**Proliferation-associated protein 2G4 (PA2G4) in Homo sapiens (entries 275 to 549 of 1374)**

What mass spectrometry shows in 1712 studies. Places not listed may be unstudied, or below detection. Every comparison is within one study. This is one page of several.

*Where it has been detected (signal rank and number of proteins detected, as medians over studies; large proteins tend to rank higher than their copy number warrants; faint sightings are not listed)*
* T47D cells	no. 180 of 4300 (8 studies, middle half 140 to 190)
* A549-ACE2 cells	no. 200 of 5700 (3 studies, 130 to 240)
* Huh1 cells	no. 210 of 5900 (2 studies, 140 to 270)
* H4 neuroglioma cells	no. 160 of 3500 (1 study)
* A549-ACE2 cells (Homo sapiens with Severe acute respiratory syndrome-related coronavirus)	no. 210 of 5700 (1 study)
* ERα-CALUX cells	no. 190 of 4700 (1 study)
* HGEK-16 gingival keratinocytes (Homo sapiens with Aggregatibacter aphrophilus with Aggregatibacter actinomycetemcomitans)	no. 160 of 3300 (1 study)
* DKFZ-BT66 cells	no. 210 of 5700 (1 study)
* H4 cells	no. 200 of 5100 (1 study)
* cholangiocytes	no. 240 of 7500 (1 study)
* HGEK-16 gingival keratinocytes (Homo sapiens with Aggregatibacter actinomycetemcomitans)	no. 160 of 3300 (1 study)
* neural stem cells	no. 260 of 8400 (2 studies, 190 to 320)
* NCI-H929 cells	no. 260 of 8500 (1 study)
* U2OS cells	no. 190 of 4800 (20 studies, middle half 130 to 240)
* EGI-1 cells	no. 210 of 5800 (1 study)
* OMM2.5 cells	no. 160 of 3400 (1 study)
* UPMM3 cells	no. 160 of 3200 (1 study)
* hematopoietic stem cells	no. 160 of 3500 (1 study)
* BxPC-3 cells	no. 160 of 3300 (3 studies, 120 to 160)
* A549-ACE2 cells (Homo sapiens with Severe acute respiratory syndrome coronavirus 2)	no. 210 of 5700 (3 studies, 120 to 220)
* memory T cells	no. 210 of 5500 (1 study)
* embryoid bodies	no. 240 of 7200 (1 study)
* Ishikawa cells	no. 210 of 5400 (2 studies, 160 to 260)
* cervical squamous cell carcinoma cells	no. 230 of 6300 (1 study)
* CD34+ bone marrow cells	no. 180 of 4100 (1 study)
* KM12 cells	no. 210 of 5500 (2 studies, 180 to 250)
* UPMD2 cells	no. 160 of 3200 (1 study)
* 2102Ep cells	no. 160 of 3200 (1 study)
* MDA-MB-468 cells	no. 220 of 5600 (5 studies, 150 to 400)
* Patu-T cells	no. 150 of 2800 (1 study)
* pericytes (Homo sapiens with Human immunodeficiency virus 1 with Severe acute respiratory syndrome coronavirus 2)	no. 230 of 6500 (1 study)
* pancreatic ductal adenocarcinoma xenograft (Homo sapiens with Mus musculus)	no. 150 of 2800 (1 study)
* NIH:OVCAR-3 cells	no. 200 of 4900 (1 study)
* MV4-11 cells	no. 230 of 6300 (6 studies, 130 to 1000)
* VL-17A cells	no. 230 of 6100 (1 study)
* iPS cells	no. 170 of 3400 (5 studies, 110 to 230)
* LN-229 cells	no. 130 of 2000 (2 studies, 100 to 160)
* pericytes	no. 240 of 6500 (1 study)
* BJ-5ta cells	no. 240 of 6400 (1 study)
* OE33 cells	no. 200 of 4600 (2 studies)
* bone marrow plasma cells	no. 210 of 4900 (2 studies, 180 to 240)
* HUVEC	no. 230 of 6000 (7 studies, 160 to 490)
* 92-1 cells	no. 160 of 2900 (1 study)
* Capan-2 cells	no. 150 of 2400 (3 studies, 140 to 180)
* BPH1 cells	no. 120 of 1600 (1 study)
* keratinocytes	no. 190 of 4100 (6 studies, 86 to 330)
* CD4+ T cells	no. 220 of 5200 (4 studies, 130 to 360)
* KG-1 cells	no. 240 of 6000 (1 study)
* pancreatic ductal adenocarcinoma cells	no. 120 of 1400 (1 study)
* dermal lymphatic endothelial cells	no. 210 of 4600 (1 study)
* HLE-B3 cells	no. 210 of 4600 (1 study)
* NB1 cells	no. 280 of 8300 (2 studies)
* embryonic stem cells	no. 260 of 7100 (6 studies, 160 to 430)
* RC-K8 cells	no. 270 of 7800 (1 study)
* PANC-1 and stellate cell co-culture	no. 140 of 2200 (1 study)
* SH-SY5Y cells	no. 260 of 7100 (16 studies, middle half 220 to 360)
* induced pluripotent stem cells	no. 260 of 7000 (20 studies, middle half 210 to 310)
* 451Lu cells	no. 200 of 4000 (1 study)
* MM6 cells	no. 240 of 5900 (1 study)
* THP-1 cells	no. 210 of 4400 (20 studies, middle half 130 to 270)
* MDA-MB-231 cells	no. 200 of 4100 (40 studies, middle half 140 to 280)
* SET-2 cells	no. 240 of 5900 (1 study)
* pericytes (Homo sapiens with Severe acute respiratory syndrome coronavirus 2)	no. 250 of 6500 (1 study)
* HCC1937 cells	no. 200 of 4100 (1 study)
* HaCaT cells	no. 150 of 2300 (10 studies, middle half 120 to 200)
* HFE145 cells	no. 160 of 2400 (1 study)
* MelJuSo cells	no. 230 of 5000 (2 studies, 160 to 300)
* rectal cancer	no. 200 of 4000 (1 study)
* C-33 A cells	no. 120 of 1400 (1 study)
* Huh7 cells (Homo sapiens with SARS coronavirus)	no. 260 of 6500 (1 study)
* Hs 578T cells	no. 240 of 5600 (2 studies, 190 to 300)
* exocrine pancreas	no. 250 of 5800 (2 studies, 200 to 290)
* colorectal adenoma	no. 230 of 5200 (2 studies, 230 to 240)
* BT12 cells	no. 160 of 2400 (1 study)
* double-positive cells	no. 250 of 5800 (1 study)
* glioma stem cells	no. 270 of 7000 (3 studies, 120 to 420)
* bronchial epithelial cells (Homo sapiens with Severe acute respiratory syndrome coronavirus 2)	no. 240 of 5400 (1 study)
* MIA PaCa-2 cells	no. 230 of 5100 (13 studies, middle half 160 to 280)
* CFPAC-1 cells	no. 150 of 2200 (2 studies, 140 to 160)
* brain microvascular endothelial cells	no. 230 of 4900 (5 studies, 210 to 360)
* Huh7 cells	no. 270 of 6500 (14 studies, middle half 160 to 310)
* regulatory T cells	no. 180 of 3100 (1 study)
* liver sinusoidal endothelial cells	no. 270 of 6800 (1 study)
* VCaP cells	no. 260 of 6300 (2 studies, 230 to 300)
* neurons	no. 250 of 5800 (1 study)
* lung adenocarcinoma cells	no. 250 of 5600 (3 studies, 230 to 570)
* Huh7 xenograft tumor (Homo sapiens with Mus musculus)	no. 220 of 4400 (1 study)
* Mono-Mac-6 cells	no. 260 of 6000 (1 study)
* HepG2 cells	no. 250 of 5700 (22 studies, middle half 180 to 410)
* vertebra	no. 260 of 5700 (1 study)
* iPSC-derived podocytes	no. 200 of 3400 (1 study)
* MRC-5 cells (Homo sapiens with Simian adenovirus Y25 with Severe acute respiratory syndrome coronavirus 2)	no. 260 of 5900 (1 study)
* trophoblast stem cells	no. 250 of 5200 (2 studies, 230 to 260)
* maternal-fetal contact region	no. 120 of 1200 (1 study)
* bronchial epithelial cells (Homo sapiens with Severe acute respiratory syndrome-related coronavirus)	no. 250 of 5400 (1 study)
* H1944 cells	no. 180 of 2700 (1 study)
* acute myeloid leukemia cells	no. 230 of 4300 (1 study)
* LN-18 cells	no. 160 of 2300 (1 study)
* H1975 cells	no. 190 of 3000 (1 study)
* HEK293T cells (Homo sapiens with Severe acute respiratory syndrome coronavirus 2)	no. 250 of 5200 (1 study)
* KG-1a cells	no. 270 of 6000 (1 study)
* TT cells	no. 310 of 8100 (1 study)
* OVCAR-3 cells	no. 300 of 7300 (3 studies, 170 to 960)
* peripheral blood leukemia cells	no. 260 of 5600 (3 studies, 240 to 330)
* induced regulatory T cells	no. 210 of 3500 (1 study)
* HepAD38 cells	no. 230 of 4400 (1 study)
* skin organoid epidermis	no. 300 of 7100 (1 study)
* thymus	no. 200 of 3100 (1 study)
* Hs 766T cells	no. 170 of 2400 (2 studies, 170 to 180)
* T24 cells	no. 190 of 3000 (3 studies, 160 to 490)
* RPMI-8226 cells	no. 250 of 4900 (3 studies, 51 to 290)
* AML cells	no. 270 of 5800 (4 studies, 100 to 390)
* pancreatic neuroendocrine neoplasm	no. 300 of 7000 (1 study)
* T cells	no. 220 of 3700 (7 studies, 55 to 330)
* BT-20 cells	no. 280 of 6000 (2 studies, 260 to 300)
* UPMM2 cells	no. 200 of 3000 (1 study)
* BEAS-2B cells	no. 180 of 2500 (3 studies, 120 to 380)
* HPAC cells	no. 180 of 2400 (3 studies, 160 to 270)
* NCI-H292 cells	no. 160 of 2000 (1 study)
* SK-MEL-239 cells	no. 250 of 4700 (1 study)
* Calu-3 cells	no. 310 of 7400 (2 studies, 240 to 390)
* SNU-423 cells	no. 300 of 6600 (1 study)
* H292 cells	no. 150 of 1700 (1 study)
* NUGC-4 cells	no. 180 of 2300 (1 study)
* PC-3 cells	no. 280 of 5800 (10 studies, middle half 240 to 330)
* Purkinje cells	no. 210 of 3400 (1 study)
* iPSC-derived neuronal cells	no. 320 of 7600 (1 study)
* RERF-LC-KJ cells	no. 210 of 3300 (1 study)
* MDA-MB-436 cells	no. 150 of 1600 (1 study)
* DAOY cells	no. 280 of 5900 (2 studies, 220 to 340)
* RPTEC/TERT1 cells	no. 210 of 3300 (2 studies, 170 to 250)
* bronchial epithelial cells	no. 230 of 3700 (3 studies, 200 to 260)
* organotypic epidermis	no. 300 of 6700 (1 study)
* SF188 cells	no. 200 of 2800 (1 study)
* H1792 cells	no. 200 of 2900 (1 study)
* HCC827 cells	no. 250 of 4500 (2 studies, 93 to 410)
* lentoid bodies	no. 350 of 8700 (1 study)
* LX-2 cells	no. 320 of 7300 (2 studies)
* tumor	no. 300 of 6200 (1 study)
* Caco-2 cells	no. 250 of 4500 (7 studies, 120 to 550)
* ovarian clear cell carcinoma cells	no. 300 of 6100 (1 study)
* lymphoblastoid cells	no. 230 of 3600 (2 studies, 180 to 280)
* MCF7 and T47D cells	no. 330 of 7400 (1 study)
* medulloblastoma	no. 330 of 7700 (2 studies, 320 to 350)
* OMM2.3 cells	no. 220 of 3300 (1 study)
* CD8+ T cell clones	no. 200 of 2800 (1 study)
* PNT1A cells	no. 280 of 5300 (1 study)
* fibroblasts (Homo sapiens with Murine respirovirus)	no. 330 of 7300 (1 study)
* OE19 cells	no. 220 of 3200 (1 study)
* SK-HEP-1 cells	no. 230 of 3600 (1 study)
* mobilized peripheral blood CD34+ cells	no. 360 of 8300 (1 study)
* iPSC-derived myoblasts	no. 300 of 5700 (1 study)
* U-87 MG cells	no. 280 of 5200 (4 studies, 210 to 1100)
* MCF10A cells	no. 230 of 3400 (11 studies, middle half 180 to 300)
* NLF cells	no. 240 of 3600 (1 study)
* diffuse intrinsic pontine glioma cells	no. 200 of 2600 (1 study)
* Hs68 cells	no. 130 of 1200 (1 study)
* HMEC-1 cells	no. 230 of 3300 (1 study)
* SK-BR-3 cells	no. 300 of 5600 (3 studies, 240 to 540)
* medulloblastoma tumor	no. 370 of 8300 (1 study)
* neuroepithelial stem cells	no. 230 of 3200 (1 study)
* epidermis of skin equivalent	no. 240 of 3700 (1 study)
* iPSC-derived retinal pigment epithelium	no. 350 of 7600 (1 study)
* pelvis	no. 300 of 5400 (1 study)
* iPSC-derived dopaminergic neurons	no. 380 of 8800 (1 study)
* synovial membrane	no. 340 of 7000 (1 study)
* embryo	no. 140 of 1200 (1 study)
* giant cell tumor of bone cells	no. 340 of 7000 (1 study)
* CHME3 cells	no. 250 of 3800 (1 study)
* SUIT-2.028 cells	no. 170 of 1700 (1 study)
* peripheral blood AML blasts	no. 300 of 5500 (1 study)
* SKM-1 cells	no. 320 of 6000 (1 study)
* metastatic pancreatic ductal adenocarcinoma tumor	no. 340 of 7000 (1 study)
* hTERT RPE-1 cells	no. 350 of 7100 (3 studies, 300 to 360)
* low-density neutrophils	no. 240 of 3200 (1 study)
* OCI-AML3 cells	no. 270 of 4300 (3 studies, 170 to 810)
* olfactory neuroepithelial cells	no. 220 of 2900 (1 study)
* fibroblasts	no. 310 of 5700 (6 studies, 210 to 350)
* OV81.2 cells	no. 350 of 7200 (1 study)
* Expi293F cells	no. 240 of 3400 (1 study)
* prostate cancer cells	no. 280 of 4500 (4 studies, 170 to 380)
* neural stem cell spheroids	no. 220 of 2600 (1 study)
* iPSC-derived astrocytes (Homo sapiens with JC polyomavirus)	no. 360 of 7600 (1 study)
* enteroids	no. 330 of 6300 (1 study)
* BT-474 cells	no. 320 of 5800 (4 studies, 260 to 580)
* CD3+ T cells	no. 240 of 3100 (1 study)
* H441 cells	no. 370 of 7600 (3 studies, 210 to 560)
* K029A cells	no. 350 of 6600 (1 study)
* intermediate monocytes	no. 280 of 4100 (1 study)
* RPE1 cells	no. 240 of 3000 (5 studies, 150 to 350)
* umbilical cord blood	no. 200 of 2200 (1 study)
* alveolar type 2 epithelial cells	no. 220 of 2600 (1 study)
* pancreatic islets	no. 300 of 4700 (3 studies, 290 to 570)
* NCH82 cells	no. 220 of 2600 (1 study)
* HFFF2 cells (Homo sapiens with Human betaherpesvirus 5)	no. 360 of 6800 (1 study)
* ARPE-19 cells	no. 360 of 6600 (2 studies, 310 to 400)
* NBL-S cells	no. 270 of 3900 (1 study)
* Hep3B2.1-7 cells	no. 360 of 6600 (1 study)
* RT-112 cells	no. 220 of 2600 (2 studies, 210 to 240)
* HMC3 cells	no. 400 of 8100 (2 studies, 200 to 600)
* AML blasts	no. 320 of 5000 (1 study)
* 3D bone model	no. 260 of 3300 (1 study)
* C3A cells	no. 260 of 3400 (1 study)
* intrahepatic cholangiocarcinoma cell lines	no. 230 of 2700 (1 study)
* mammary epithelial and breast cancer cell lines	no. 290 of 4300 (1 study)
* CD4+ CAR-T cells	no. 320 of 5100 (1 study)
* cerebral organoids	no. 330 of 5400 (9 studies, middle half 310 to 370)
* CD8+ T cells	no. 220 of 2400 (4 studies, 140 to 270)
* bone marrow reticulocytes	no. 190 of 1700 (1 study)
* trophectoderm stem cells	no. 250 of 3000 (1 study)
* SEM cells	no. 410 of 8100 (1 study)
* colon goblet cells	no. 370 of 6800 (1 study)
* iPSC-derived neurons	no. 370 of 6800 (6 studies, 210 to 710)
* conventional CD4+ T cells	no. 250 of 3000 (1 study)
* melanoma	no. 390 of 7300 (3 studies, 53 to 490)
* fibroblasts (Homo sapiens with Human betaherpesvirus 5)	no. 380 of 6900 (1 study)
* Huh7 cells (Homo sapiens with MERS coronavirus)	no. 380 of 6900 (1 study)
* prostate tumor xenograft	no. 180 of 1500 (1 study)
* stem cell-derived islets	no. 320 of 4700 (1 study)
* microglia	no. 390 of 7200 (1 study)
* astrocytes	no. 290 of 4000 (3 studies, 160 to 420)
* stem cell-derived cardiomyocyte aggregates	no. 290 of 4000 (1 study)
* iPSC-derived cardiac cells	no. 390 of 6800 (1 study)
* umbilical vein endothelial cells	no. 300 of 4100 (6 studies, 100 to 430)
* mesenchymal stem cells	no. 330 of 4800 (4 studies, 120 to 800)
* JJN-3 cells	no. 440 of 8400 (1 study)
* cortical plate	no. 240 of 2600 (1 study)
* astrocytes (Homo sapiens with Severe acute respiratory syndrome coronavirus 2)	no. 360 of 5600 (1 study)
* HEK293T cells (Homo sapiens with Human immunodeficiency virus 1)	no. 140 of 800 (1 study)
* ventricular zone	no. 240 of 2600 (1 study)
* ovarian tumor	no. 420 of 7300 (3 studies, 230 to 460)
* intestinal organoids	no. 170 of 1200 (2 studies, 150 to 190)
* HFF-1 cells (Homo sapiens with Human betaherpesvirus 5)	no. 350 of 5100 (1 study)
* infected red blood cells (Plasmodium falciparum with Homo sapiens)	no. 210 of 1900 (1 study)
* epidermis	no. 220 of 2100 (4 studies, 150 to 340)
* monocytes (Homo sapiens with Zika virus)	no. 260 of 2800 (1 study)
* astrocytes (Homo sapiens with Human immunodeficiency virus 1 with Severe acute respiratory syndrome coronavirus 2)	no. 370 of 5600 (1 study)
* bone marrow	no. 310 of 3800 (2 studies, 260 to 350)
* MSTO-211H spheroids	no. 94 of 360 (1 study)
* SK-N-SH cells (Homo sapiens with Japanese encephalitis virus)	no. 280 of 3200 (1 study)
* VM-Cub-1 cells	no. 240 of 2400 (1 study)
* iPSC-derived endothelial cells	no. 410 of 6700 (1 study)
* SK-N-SH cells (Homo sapiens with West Nile virus)	no. 280 of 3200 (1 study)
* skin tumor	no. 400 of 6500 (1 study)
* THP-1 cells (Homo sapiens with Mycobacterium marinum)	no. 280 of 3100 (1 study)
* BT40 cells	no. 340 of 4600 (1 study)
* leukemic stem/progenitor cells	no. 450 of 7800 (1 study)
* naive B cells	no. 290 of 3300 (2 studies, 240 to 340)
* retinal pigment epithelium	no. 430 of 7100 (1 study)
* UMRC-2 cells	no. 250 of 2400 (1 study)
* KURAMOCHI cells	no. 360 of 5100 (1 study)
* aortic endothelial cells	no. 400 of 6100 (2 studies, 350 to 460)
* triple-negative breast cancer cells	no. 240 of 2300 (1 study)
* C-28/I2 cells	no. 320 of 3800 (1 study)
* NCM460 cells	no. 190 of 1300 (1 study)
* SW1710 cells	no. 260 of 2500 (1 study)
* SGBS preadipocytes	no. 260 of 2600 (1 study)
* brain endothelial cells	no. 480 of 8500 (1 study)
* head and neck squamous cell carcinoma tumor	no. 500 of 9200 (1 study)
* HEK293T cells (Homo sapiens with Human immunodeficiency virus 2)	no. 150 of 820 (1 study)
* AGS cells	no. 380 of 5300 (3 studies, 340 to 410)
* endothelial cells	no. 270 of 2700 (2 studies, 150 to 390)
* THP-1 macrophages	no. 300 of 3200 (11 studies, middle half 200 to 390)
* skull	no. 340 of 4200 (2 studies, 320 to 360)
* urothelial tumoroids	no. 330 of 3800 (1 study)
* oral squamous cell carcinoma	no. 360 of 4600 (1 study)
* oral squamous cell carcinoma tissue	no. 220 of 1700 (1 study)
* CHLA-266 cells	no. 280 of 2700 (1 study)
* frontal lobe	no. 290 of 3000 (1 study)
* honeycomb cyst airway	no. 320 of 3500 (1 study)
* U251 cells	no. 400 of 5400 (3 studies, 190 to 410)
* ovarian carcinoma	no. 360 of 4400 (1 study)
* patient-derived tumoroids	no. 440 of 6600 (1 study)
* liver metastasis	no. 460 of 7000 (1 study)
* pancreatic stellate cells	no. 280 of 2600 (2 studies, 220 to 340)